## ERP29 (Endoplasmic reticulum resident protein 29), Homo sapiens [P30040] (entries 1 to 260 of 1301)

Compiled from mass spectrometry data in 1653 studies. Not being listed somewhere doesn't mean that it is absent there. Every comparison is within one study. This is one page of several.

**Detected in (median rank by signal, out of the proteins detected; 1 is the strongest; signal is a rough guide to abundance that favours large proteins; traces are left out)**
- VL-17A cells — #59 of 6100 (1 study)
- RPMI-8226 cells — #71 of 4900 (3 studies, 54 to 98)
- ML-2 cells — #80 of 5800 (1 study)
- H441 cells — #92 of 7600 (3 studies, 86 to 270)
- KMS-34 cells — #75 of 4700 (1 study)
- RMG-1 cells — #64 of 2500 (1 study)
- prostate cancer organoids — #120 of 7100 (1 study)
- MV4-11 cells — #110 of 6300 (6 studies, 37 to 290)
- NCI-H660 cells — #140 of 9500 (1 study)
- Huh7 cells (Homo sapiens with Poliovirus) — #61 of 1800 (1 study)
- iPSC-derived midbrain progenitor cells — #120 of 6700 (1 study)
- CuFi-5 cells — #90 of 3700 (1 study)
- iPSC-derived endothelial cells — #130 of 6700 (1 study)
- Huh7 cells (Homo sapiens with Dengue virus) — #71 of 1800 (1 study)
- induced hepatocytes — #130 of 5900 (1 study)
- OMM2.5 cells — #99 of 3400 (1 study)
- Huh7 cells (Homo sapiens with SARS coronavirus) — #140 of 6500 (1 study)
- iPSC-derived microglia — #120 of 4800 (4 studies, 48 to 230)
- neural stem cells — #160 of 8400 (2 studies, 110 to 210)
- A2780 cells — #140 of 6100 (4 studies, 47 to 430)
- 2-cell embryo — #140 of 6100 (1 study)
- NB4 cells — #120 of 4900 (2 studies, 95 to 160)
- OVCAR-3 cells — #160 of 7300 (3 studies, 150 to 750)
- intrahepatic cholangiocarcinoma cell lines — #96 of 2700 (1 study)
- germinal vesicle oocytes — #140 of 6000 (1 study)
- stem cell-derived islets — #140 of 4700 (1 study)
- OCI-AML2 cells — #140 of 5200 (2 studies, 93 to 200)
- Huh7 cells (Homo sapiens with MERS coronavirus) — #170 of 6900 (1 study)
- JJN-3 cells — #190 of 8400 (1 study)
- CD8+ CAR-T cells — #170 of 6400 (1 study)
- BeWo b30 cells — #130 of 4000 (1 study)
- NUGC-4 cells — #100 of 2300 (1 study)
- chronic lymphocytic leukemia cells — #130 of 3800 (3 studies, 110 to 320)
- iPSC-derived midbrain dopaminergic neurons — #180 of 6800 (2 studies, 86 to 270)
- hCMEC/D3 cells — #160 of 5500 (2 studies, 100 to 220)
- Huh7 cells — #180 of 6500 (14 studies, middle half 110 to 260)
- Calu-3 cells — #190 of 7400 (2 studies, 160 to 220)
- SaOS-2 cells — #160 of 5400 (2 studies, 47 to 280)
- RD cells — #200 of 7700 (2 studies, 190 to 200)
- motor cortex — #130 of 3000 (1 study)
- CD4+ CAR-T cells — #170 of 5100 (1 study)
- THP-1 macrophages (Homo sapiens with Vaccinia virus) — #200 of 7200 (1 study)
- pluripotent stem cells — #180 of 5600 (1 study)
- jejunal enteroids — #200 of 6700 (1 study)
- pancreatic β-like cell spheroids — #120 of 2400 (1 study)
- primary hepatocytes — #170 of 4900 (3 studies, 170 to 180)
- OVCAR-8 cells — #190 of 6000 (3 studies, 190 to 240)
- MM.1S cells — #180 of 5600 (8 studies, middle half 140 to 350)
- LP-1 cells — #220 of 8100 (1 study)
- CaOV3 cells — #170 of 5000 (1 study)
- EBC-1 cells — #180 of 5000 (2 studies, 71 to 280)
- MKL-1 cells (Homo sapiens with Merkel cell polyomavirus) — #160 of 3900 (1 study)
- low-grade serous ovarian carcinoma cell lines — #190 of 5500 (1 study)
- AML cells — #200 of 5800 (4 studies, 160 to 240)
- IGROV1 cells — #190 of 5200 (1 study)
- SK-MEL-28 cells — #220 of 7000 (2 studies, 210 to 230)
- intestinal organoid monolayers (Homo sapiens with microbial community) — #210 of 6300 (1 study)
- N/TERT-1 keratinocytes — #220 of 6900 (1 study)
- astrocytes (Homo sapiens with Human immunodeficiency virus 1 with Severe acute respiratory syndrome coronavirus 2) — #200 of 5600 (1 study)
- THP-1 cells — #190 of 4600 (18 studies, middle half 110 to 280)
- AGS cells — #200 of 5300 (3 studies, 130 to 460)
- MFM223 and MDA-MB-231 cells — #230 of 6900 (1 study)
- monocyte-derived mature dendritic cells (Homo sapiens with Human alphaherpesvirus 2) — #170 of 3900 (1 study)
- lymphoma cell lines — #260 of 9100 (1 study)
- HMy2.C1R cells — #240 of 7700 (1 study)
- C3A cells — #160 of 3400 (1 study)
- hESC-derived organoids — #240 of 7200 (1 study)
- OV231 cells — #240 of 7200 (1 study)
- peripheral blood AML blasts — #210 of 5500 (1 study)
- NT2 cells — #220 of 6100 (2 studies, 190 to 250)
- HL-60 cells — #190 of 4600 (6 studies, 98 to 790)
- LX-2 cells — #250 of 7300 (2 studies, 160 to 330)
- HepG2 cells — #220 of 5800 (21 studies, middle half 130 to 330)
- monocyte-derived mature dendritic cells — #180 of 3900 (1 study)
- mature monocyte-derived dendritic cells (Homo sapiens with human herpesvirus 1) — #180 of 3800 (1 study)
- astrocytes (Homo sapiens with Severe acute respiratory syndrome coronavirus 2) — #220 of 5600 (1 study)
- retinal pigment epithelium — #250 of 7100 (1 study)
- peripheral blood leukemia cells — #220 of 5600 (3 studies, 220 to 290)
- iPSC-derived dopaminergic neurons — #280 of 8800 (1 study)
- HCC1937 cells — #190 of 4100 (1 study)
- valve interstitial cells — #260 of 7600 (1 study)
- intestinal epithelial cell monolayers — #220 of 5500 (1 study)
- monocytes — #160 of 2900 (4 studies, 99 to 210)
- mature monocyte-derived dendritic cells — #190 of 3800 (1 study)
- HCT-15 cells — #230 of 5900 (2 studies, 82 to 390)
- Huh7 cells (Homo sapiens with Severe acute respiratory syndrome coronavirus 2) — #240 of 5900 (2 studies, 180 to 290)
- Kasumi-1 cells — #210 of 4500 (3 studies, 110 to 280)
- monocyte-derived mature dendritic cells (Homo sapiens with Human alphaherpesvirus 1) — #200 of 3900 (1 study)
- testicular peritubular cells — #160 of 2600 (2 studies, 130 to 180)
- OMM2.3 cells — #180 of 3300 (1 study)
- EOL-1 cells — #240 of 5900 (1 study)
- Huh7 cells (Homo sapiens with Zika virus) — #130 of 1800 (1 study)
- AC16 cells — #250 of 6500 (2 studies, 180 to 330)
- olfactory neuroepithelial cells — #170 of 2900 (1 study)
- pancreatic islets — #220 of 4700 (3 studies, 180 to 350)
- mature monocyte-derived dendritic cells (Homo sapiens with human herpesvirus 2) — #200 of 3800 (1 study)
- brain endothelial cells — #300 of 8500 (1 study)
- AMO-1 cells — #200 of 3900 (2 studies, 82 to 320)
- cardiac endothelial cells — #300 of 8400 (1 study)
- OPM-2 cells — #290 of 8100 (1 study)
- embryonic stem cells — #270 of 7100 (6 studies, 120 to 820)
- low-density neutrophils — #180 of 3200 (1 study)
- leukemic stem/progenitor cells — #290 of 7800 (1 study)
- liver endothelial cells — #300 of 8400 (1 study)
- H1299 cells — #280 of 7300 (3 studies, 270 to 300)
- occipital artery — #210 of 4200 (1 study)
- HSC-6 cells — #190 of 3200 (1 study)
- monocyte-derived macrophages — #210 of 3900 (10 studies, middle half 160 to 300)
- bone marrow plasma cells — #230 of 4900 (2 studies, 180 to 280)
- trophectoderm-like cells — #310 of 8600 (1 study)
- MNT-1 cells — #250 of 5800 (2 studies, 100 to 400)
- pericytes (Homo sapiens with Severe acute respiratory syndrome coronavirus 2) — #270 of 6500 (1 study)
- DAOY cells — #260 of 5900 (2 studies, 210 to 310)
- TT cells — #300 of 8100 (1 study)
- white blood cells — #160 of 2100 (2 studies, 140 to 170)
- NB1 cells — #310 of 8300 (2 studies, 190 to 430)
- hepatocyte-like cells — #200 of 3300 (1 study)
- diffuse intrinsic pontine glioma cells — #180 of 2600 (1 study)
- Mono-Mac-6 cells — #270 of 6000 (1 study)
- THP-1 cells (Homo sapiens with Mycobacterium marinum) — #190 of 3100 (1 study)
- BE(2)-C cells — #260 of 5400 (2 studies, 200 to 320)
- hepatic progenitor cells — #200 of 3400 (1 study)
- lung endothelial cells — #330 of 8500 (1 study)
- blood outgrowth endothelial cells — #320 of 8300 (1 study)
- K029A cells — #290 of 6600 (1 study)
- Calu-3 cells (Homo sapiens with Severe acute respiratory syndrome coronavirus 2) — #310 of 7400 (4 studies, 160 to 470)
- BT-20 cells — #280 of 6000 (2 studies, 180 to 370)
- placenta — #140 of 1600 (3 studies, 100 to 220)
- MOLM-13 cells — #250 of 4800 (4 studies, 64 to 980)
- proximal tubular epithelial cells — #290 of 6400 (1 study)
- aortic smooth muscle cells — #260 of 5300 (1 study)
- kidney endothelial cells — #330 of 8500 (1 study)
- Huh-7 Lunet cells — #190 of 2700 (1 study)
- RH36 cells — #240 of 4300 (1 study)
- temporal artery — #240 of 4200 (1 study)
- THP-1 macrophages — #210 of 3200 (11 studies, middle half 190 to 280)
- SK-N-BE(2)-C cells — #250 of 4700 (1 study)
- anterior lens capsule — #270 of 5500 (1 study)
- HGEK-16 gingival keratinocytes (Homo sapiens with Aggregatibacter actinomycetemcomitans) — #210 of 3300 (1 study)
- pericytes (Homo sapiens with Human immunodeficiency virus 1 with Severe acute respiratory syndrome coronavirus 2) — #300 of 6500 (1 study)
- cholangiocytes — #320 of 7500 (1 study)
- ChiPS4 cells — #230 of 3900 (1 study)
- UMRC-2 cells — #180 of 2400 (1 study)
- cultured adipocytes — #290 of 6000 (1 study)
- enteroids — #300 of 6300 (1 study)
- B cells — #200 of 2900 (3 studies, 160 to 660)
- fibroblasts — #290 of 5700 (6 studies, 180 to 1900)
- SIG-M5 cells — #290 of 5800 (1 study)
- colorectal cancer organoids — #260 of 4600 (4 studies, 130 to 1100)
- pancreatic duct-like organoids — #270 of 5200 (2 studies, 160 to 390)
- tumor-associated macrophages — #260 of 4700 (2 studies, 120 to 410)
- SKOV3-IP1 cells — #300 of 6300 (1 study)
- LGG275 astrocytoma cells — #280 of 5300 (1 study)
- iPSC-derived astrocytes — #320 of 6800 (4 studies, 160 to 760)
- AML blasts — #290 of 5800 (2 studies, 250 to 340)
- 1411H cells — #180 of 2100 (1 study)
- intracellular in epithelial cells (Pseudomonas aeruginosa with Homo sapiens) — #250 of 4200 (1 study)
- jejunal enterocytes — #300 of 6200 (1 study)
- neural progenitor cells — #300 of 5700 (5 studies, 180 to 330)
- COR-L24 cells — #360 of 8500 (1 study)
- gingival epithelial cells — #130 of 1100 (1 study)
- choroid plexus organoids — #310 of 6300 (1 study)
- THP-1 cells (Homo sapiens with Semliki Forest virus) — #280 of 4900 (1 study)
- HEK293 Flp-In cells — #370 of 8400 (1 study)
- HUVEC — #310 of 6000 (7 studies, 180 to 920)
- T47D cells — #260 of 4300 (8 studies, middle half 100 to 490)
- KM12SM cells — #330 of 6700 (1 study)
- microglia — #350 of 7200 (1 study)
- OE19 cells — #230 of 3200 (1 study)
- HGEK-16 gingival keratinocytes (Homo sapiens with Aggregatibacter aphrophilus with Aggregatibacter actinomycetemcomitans) — #240 of 3300 (1 study)
- bone marrow mesenchymal stromal cells — #290 of 4800 (2 studies, 130 to 450)
- Hs 578T cells — #310 of 5600 (2 studies, 300 to 330)
- iPSC-derived macrophages — #280 of 4500 (4 studies, 180 to 380)
- exocrine pancreas — #320 of 5800 (2 studies, 280 to 360)
- U2OS cells — #290 of 4800 (20 studies, middle half 180 to 390)
- HMC3 cells — #380 of 8100 (2 studies, 190 to 570)
- 22Rv1 cells — #300 of 5100 (9 studies, middle half 190 to 360)
- Panc 10.05 cells — #310 of 5500 (1 study)
- gingival fibroblasts (Homo sapiens with Human alphaherpesvirus 1) — #310 of 5200 (1 study)
- colon cancer cells — #340 of 6100 (1 study)
- HGEK-16 gingival keratinocytes — #240 of 3100 (1 study)
- circulating osteoprogenitor cells — #230 of 2900 (1 study)
- RERF-LC-KJ cells — #250 of 3300 (1 study)
- SW1463 cells — #400 of 8600 (1 study)
- induced pluripotent stem cells — #360 of 7000 (20 studies, middle half 200 to 420)
- JHOC-5 cells — #360 of 6900 (2 studies, 350 to 360)
- HGEK-16 gingival keratinocytes (Homo sapiens with Aggregatibacter aphrophilus) — #250 of 3300 (1 study)
- MCF7 and T47D cells — #370 of 7400 (1 study)
- NIH:OVCAR-3 cells — #300 of 4900 (1 study)
- colorectal tumor — #280 of 4000 (5 studies, 140 to 1400)
- bone marrow — #270 of 3800 (2 studies, 260 to 280)
- EA.hy926 cells — #390 of 7900 (2 studies, 380 to 400)
- peripheral blood mononuclear cells — #340 of 5900 (5 studies, 240 to 520)
- inner foreskin — #110 of 580 (1 study)
- stem cell-derived cerebral organoids — #330 of 5600 (1 study)
- Flp-In 293 cells — #390 of 7700 (1 study)
- HepAD38 cells — #300 of 4400 (1 study)
- Hep3B2.1-7 cells — #360 of 6600 (1 study)
- BT-474 cells — #340 of 5800 (4 studies, 180 to 1000)
- dermal fibroblasts — #330 of 5300 (10 studies, middle half 220 to 460)
- PLB-985 cells — #350 of 5900 (1 study)
- aortic endothelial cells — #360 of 6100 (2 studies, 260 to 450)
- lentoid bodies — #420 of 8700 (1 study)
- glioma stem cells — #380 of 7000 (3 studies, 220 to 530)
- KM12C cells — #380 of 6800 (1 study)
- MM6 cells — #360 of 5900 (1 study)
- SK-HEP-1 cells — #280 of 3600 (1 study)
- endothelial colony forming cells — #430 of 8300 (1 study)
- 1321N1 cells — #490 of 11000 (1 study)
- trophoblast stem cells — #340 of 5200 (2 studies, 260 to 420)
- gastric cancer cell lines — #410 of 7500 (1 study)
- HD-MB03 cells — #310 of 4300 (2 studies, 250 to 380)
- neutrophils — #250 of 2900 (5 studies, 160 to 360)
- hTERT-BJ-5ta fibroblasts — #230 of 2300 (1 study)
- acute myeloid leukemia cells — #310 of 4300 (1 study)
- distal colon — #190 of 1600 (1 study)
- HFF-1 cells (Homo sapiens with Human betaherpesvirus 5) — #340 of 5100 (1 study)
- liver metastasis — #400 of 7000 (1 study)
- T-ALL cells — #330 of 4800 (2 studies, 290 to 370)
- WM239A cells — #400 of 7200 (1 study)
- MCF7 cells — #310 of 4200 (37 studies, middle half 220 to 420)
- synovial fibroblasts — #310 of 4100 (2 studies, 140 to 470)
- SCC-25 cells — #270 of 3300 (1 study)
- H1944 cells — #250 of 2700 (1 study)
- induced neurons — #370 of 5900 (5 studies, 140 to 960)
- granulosa cells — #300 of 4000 (4 studies, 200 to 380)
- prostate cancer cells — #320 of 4500 (4 studies, 74 to 770)
- DKFZ-BT66 cells — #360 of 5700 (1 study)
- iPSC-derived cardiac cells — #400 of 6800 (1 study)
- SEM cells — #440 of 8100 (1 study)
- spleen — #280 of 3200 (1 study)
- Tig120 fibroblasts — #290 of 3500 (1 study)
- fibroblasts (Homo sapiens with human cytomegalovirus) — #400 of 6600 (1 study)
- HT-29 cells — #420 of 7100 (6 studies, 140 to 1000)
- A375R cells — #370 of 5600 (1 study)
- proximal colon — #200 of 1600 (1 study)
- dermal microvascular endothelial cells — #410 of 6700 (2 studies, 180 to 640)
- 2102Ep cells — #280 of 3200 (1 study)
- vertebra — #380 of 5700 (1 study)
- LNCaP AI cells — #420 of 6700 (1 study)
- jejunal mucosa — #410 of 6400 (1 study)
- differentiated neurons — #290 of 3200 (1 study)
- brainstem organoids — #280 of 3000 (1 study)
- ARPE-19 cells — #410 of 6600 (2 studies, 400 to 420)
- skin organoid epidermis — #430 of 7100 (1 study)
- LUHMES cells — #350 of 4700 (2 studies, 330 to 370)
- ERα-CALUX cells — #350 of 4700 (1 study)
- coronary artery smooth muscle cells — #310 of 3600 (2 studies, 230 to 380)
- GP2d cells — #400 of 6200 (1 study)
- outer foreskin — #130 of 600 (1 study)
- mesangial cells — #430 of 6800 (1 study)
- Merkel cell carcinoma xenograft tumor (Homo sapiens with Mus musculus) — #530 of 11000 (1 study)
- CHLA-266 cells — #270 of 2700 (1 study)
- UPMM3 cells — #290 of 3200 (1 study)
- cerebral organoids — #380 of 5400 (9 studies, middle half 260 to 460)
- WM-266-4 cells — #260 of 2500 (1 study)
- U251 cells — #380 of 5400 (3 studies, 240 to 960)
- SK-OV-3 cells — #300 of 3400 (6 studies, 51 to 660)
- RC-K8 cells — #460 of 7800 (1 study)
- LN-229 cells — #230 of 2000 (2 studies, 220 to 240)